Title: CLYBL (HpcH_HpaI domain-containing protein), Gallus gallus

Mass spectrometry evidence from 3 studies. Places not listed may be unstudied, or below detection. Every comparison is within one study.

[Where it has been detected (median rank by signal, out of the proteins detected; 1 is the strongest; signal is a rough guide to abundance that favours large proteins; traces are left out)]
- liver — rank 1100 of 5300 (1 study)

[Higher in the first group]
- day 15 vs day 1 of chondrogenic culture [chondrogenic micromass cultures from chicken embryonic limb bud chondroprogenitor cells]: 2.3x (n=3)
- day 6 vs day 1 of chondrogenic culture [chondrogenic micromass cultures from chicken embryonic limb bud chondroprogenitor cells]: 2.3x (n=3)

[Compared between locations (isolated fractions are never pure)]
- migrasomes (trypsin) vs cell body [Gallus gallus embryo cells]: 1.8x higher (n=2)